# PF3D7_1234600 – Protein TOC75, putative, Plasmodium falciparum [Q8I576]

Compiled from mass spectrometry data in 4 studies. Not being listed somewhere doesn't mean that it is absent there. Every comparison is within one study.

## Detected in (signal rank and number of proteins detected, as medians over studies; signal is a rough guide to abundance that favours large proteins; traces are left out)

• gametocytes: rank 1300 of 4300 (1 study)
• cultured cells: rank 2000 of 3800 (2 studies, 1800 to 2100)
• cultured cells (Plasmodium falciparum with Homo sapiens): rank 1700 of 2500 (1 study)
• asexual blood stage (Plasmodium falciparum with Homo sapiens): rank 3600 of 5900 (1 study)